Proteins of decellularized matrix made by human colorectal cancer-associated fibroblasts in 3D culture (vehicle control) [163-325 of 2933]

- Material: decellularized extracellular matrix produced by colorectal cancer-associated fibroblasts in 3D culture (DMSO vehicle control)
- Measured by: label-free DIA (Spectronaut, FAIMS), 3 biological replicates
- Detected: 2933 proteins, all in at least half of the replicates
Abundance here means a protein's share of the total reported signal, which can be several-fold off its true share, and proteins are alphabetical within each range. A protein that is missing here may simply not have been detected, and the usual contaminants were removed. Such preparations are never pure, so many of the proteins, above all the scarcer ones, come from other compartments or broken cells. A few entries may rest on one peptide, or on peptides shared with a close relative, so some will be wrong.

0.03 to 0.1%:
- ABCC1, Multidrug resistance-associated protein 1
- ABCD3, ATP-binding cassette sub-family D member 3
- ACTA2, Actin, aortic smooth muscle
- ACTR3, Actin-related protein 3
- APMAP, Adipocyte plasma membrane-associated protein
- ARPC1B, Actin-related protein 2/3 complex subunit 1B
- ASPH, Aspartyl/asparaginyl beta-hydroxylase
- ATP5F1B, ATP synthase F(1) complex subunit beta, mitochondrial
- ATP6AP1, V-type proton ATPase subunit S1
- ATP6V0A1, V-type proton ATPase 116 kDa subunit a 1
- CAPN1, Calpain-1 catalytic subunit
- CAPN2, Calpain-2 catalytic subunit
- CAVIN1, Caveolae-associated protein 1
- CCT4, T-complex protein 1 subunit delta
- CCT6A, T-complex protein 1 subunit zeta
- CHCHD3, MICOS complex subunit MIC19
- CKAP4, Cytoskeleton-associated protein 4
- CLTC, Clathrin heavy chain 1
- COL4A6, Collagen alpha-6(IV) chain
- CPZ, Carboxypeptidase Z
- CROCC, Rootletin
- CYBRD1, Plasma membrane ascorbate-dependent reductase CYBRD1
- DDOST, Dolichyl-diphosphooligosaccharide--protein glycosyltransferase 48 kDa subunit
- DDX21, Nucleolar RNA helicase 2
- DKK1, Dickkopf-related protein 1
- EHD2, EH domain-containing protein 2
- EIF2B3, Translation initiation factor eIF2B subunit gamma
- EIF4A1, Eukaryotic initiation factor 4A-I
- EWSR1, RNA-binding protein EWS
- FAM120A, Constitutive coactivator of PPAR-gamma-like protein 1
- FAU, Ubiquitin-like FUBI-ribosomal protein eS30 fusion protein
- FDXR, NADPH:adrenodoxin oxidoreductase, mitochondrial
- FGF2, Fibroblast growth factor 2
- FLNA, Filamin-A
- FLNC, Filamin-C
- GAPDH, Glyceraldehyde-3-phosphate dehydrogenase
- GDF15, Growth/differentiation factor 15
- GNB1, Guanine nucleotide-binding protein G(I)/G(S)/G(T) subunit beta-1
- GSN, Gelsolin
- H1-5, Histone H1.5
- HK1, Hexokinase-1
- HNRNPA1, Heterogeneous nuclear ribonucleoprotein A1
- HNRNPA3, Heterogeneous nuclear ribonucleoprotein A3
- HNRNPH1, Heterogeneous nuclear ribonucleoprotein H
- HNRNPK, Heterogeneous nuclear ribonucleoprotein K
- HNRNPUL2, Heterogeneous nuclear ribonucleoprotein U-like protein 2
- HTRA1, Serine protease HTRA1
- IGF2, Insulin-like growth factor 2
- IGFBP5, Insulin-like growth factor-binding protein 5
- KHDRBS1, KH domain-containing, RNA-binding, signal transduction-associated protein 1
- KRT18, Keratin, type I cytoskeletal 18
- LAMB2, Laminin subunit beta-2
- LARS1, Leucine--tRNA ligase, cytoplasmic
- LGALS3, Galectin-3
- LMNB2, Lamin-B2
- LOXL1, Lysyl oxidase homolog 1
- LOXL4, Lysyl oxidase homolog 4
- MACROH2A1, Core histone macro-H2A.1
- MT-CO2, Cytochrome c oxidase subunit 2
- MTCH1, Mitochondrial carrier homolog 1
- MX2, Interferon-induced GTP-binding protein Mx2
- MYH14, Myosin-14
- MYOF, Myoferlin
- NOP9, Nucleolar protein 9
- NQO1, NAD(P)H dehydrogenase [quinone] 1
- PCBP1, Poly(rC)-binding protein 1
- PDHA1, Pyruvate dehydrogenase E1 component subunit alpha, somatic form, mitochondrial
- PFKL, ATP-dependent 6-phosphofructokinase, liver type
- PGAM5, Serine/threonine-protein phosphatase PGAM5, mitochondrial
- PHB1, Prohibitin 1
- PHB2, Prohibitin-2
- PLAT, Tissue-type plasminogen activator
- PLCD3, 1-phosphatidylinositol 4,5-bisphosphate phosphodiesterase delta-3
- PLPP3, Phospholipid phosphatase 3
- POLR3B, DNA-directed RNA polymerase III subunit RPC2
- PRDX1, Peroxiredoxin-1
- PRSS23, Serine protease 23
- PYCR3, Pyrroline-5-carboxylate reductase 3
- RAB3B, Ras-related protein Rab-3B
- RACK1, Small ribosomal subunit protein RACK1
- RALY, RNA-binding protein Raly
- RBMY1A1, RNA-binding motif protein, Y chromosome, family 1 member A1
- RHOA, Transforming protein RhoA
- RPL13A, Large ribosomal subunit protein uL13
- RPL19, Large ribosomal subunit protein eL19
- RPL21, Large ribosomal subunit protein eL21
- RPL23, Large ribosomal subunit protein uL14
- RPL26, Large ribosomal subunit protein uL24
- RPL3, Large ribosomal subunit protein uL3
- RPL30, Large ribosomal subunit protein eL30
- RPL32, Large ribosomal subunit protein eL32
- RPS23, Small ribosomal subunit protein uS12
- RPS26, Small ribosomal subunit protein eS26
- RTCB, RNA-splicing ligase RtcB homolog
- SEC23A, Protein transport protein Sec23A
- SEMA3B, Semaphorin-3B
- SFPQ, Splicing factor, proline- and glutamine-rich
- SFXN3, Sideroflexin-3
- SHMT2, Serine hydroxymethyltransferase, mitochondrial
- SIPA1L1, Signal-induced proliferation-associated 1-like protein 1
- SLC25A1, Tricarboxylate transport protein, mitochondrial
- SLC25A3, Solute carrier family 25 member 3
- SLIRP, SRA stem-loop-interacting RNA-binding protein, mitochondrial
- SNED1, Sushi, nidogen and EGF-like domain-containing protein 1
- SNRPB/SNRPN, Small nuclear ribonucleoprotein-associated proteins B and B'
- SPTBN1, Spectrin beta chain, non-erythrocytic 1
- SYNCRIP, Heterogeneous nuclear ribonucleoprotein Q
- UGDH, UDP-glucose 6-dehydrogenase
- XPO1, Exportin-1

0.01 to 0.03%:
- ACTN4, Alpha-actinin-4
- ARF4, ADP-ribosylation factor 4
- BRIX1, Ribosome biogenesis protein BRX1 homolog
- C4A, Complement C4-A
- CCDC71L, Coiled-coil domain-containing protein 71L
- CCT3, T-complex protein 1 subunit gamma
- CCT8, T-complex protein 1 subunit theta
- COX6C, Cytochrome c oxidase subunit 6C
- DARS1, Aspartate--tRNA ligase, cytoplasmic
- DECR2, Peroxisomal 2,4-dienoyl-CoA reductase [(3E)-enoyl-CoA-producing]
- DYNC1H1, Cytoplasmic dynein 1 heavy chain 1
- EEF2, Elongation factor 2
- EFTUD2, 116 kDa U5 small nuclear ribonucleoprotein component
- ERLIN1, Erlin-1
- ERLIN2, Erlin-2
- GALNT2, Polypeptide N-acetylgalactosaminyltransferase 2
- GNAI2, Guanine nucleotide-binding protein G(i) subunit alpha-2
- HNRNPA0, Heterogeneous nuclear ribonucleoprotein A0
- HNRNPDL, Heterogeneous nuclear ribonucleoprotein D-like
- HSP90AB1, Heat shock protein HSP 90-beta
- IARS1, Isoleucine--tRNA ligase, cytoplasmic
- KHDRBS3, KH domain-containing, RNA-binding, signal transduction-associated protein 3
- KRT19, Keratin, type I cytoskeletal 19
- LOX, Protein-lysine 6-oxidase
- LOXL2, Lysyl oxidase homolog 2
- LOXL3, Lysyl oxidase homolog 3
- MAGT1, Dolichyl-diphosphooligosaccharide--protein glycosyltransferase subunit MAGT1
- MRPL16, Large ribosomal subunit protein uL16m
- MRPL34, Large ribosomal subunit protein bL34m
- NDUFC2, NADH dehydrogenase [ubiquinone] 1 subunit C2
- NDUFV1, NADH dehydrogenase [ubiquinone] flavoprotein 1, mitochondrial
- NOP2, 28S rRNA (cytosine(4447)-C(5))-methyltransferase
- NOP56, Nucleolar protein 56
- NUMA1, Nuclear mitotic apparatus protein 1
- PRAF2, PRA1 family protein 2
- PSMC2, 26S proteasome regulatory subunit 7
- RAB1A, Ras-related protein Rab-1A
- RAC1, Ras-related C3 botulinum toxin substrate 1
- RARS1, Arginine--tRNA ligase, cytoplasmic
- RPL9, Large ribosomal subunit protein uL6
- RUVBL2, RuvB-like 2
- SAFB, Scaffold attachment factor B1
- SAMHD1, Deoxynucleoside triphosphate triphosphohydrolase SAMHD1
- SERPINA12, Serpin A12
- SRM, Spermidine synthase
- SSR4, Translocon-associated protein subunit delta
- STT3A, Dolichyl-diphosphooligosaccharide--protein glycosyltransferase subunit STT3A
- SUN2, SUN domain-containing protein 2
- TCP1, T-complex protein 1 subunit alpha
- TPP1, Tripeptidyl-peptidase 1
- TUBB, Tubulin beta chain
- VARS1, Valine--tRNA ligase
- VDAC3, Non-selective voltage-gated ion channel VDAC3
- WNT5A, Protein Wnt-5a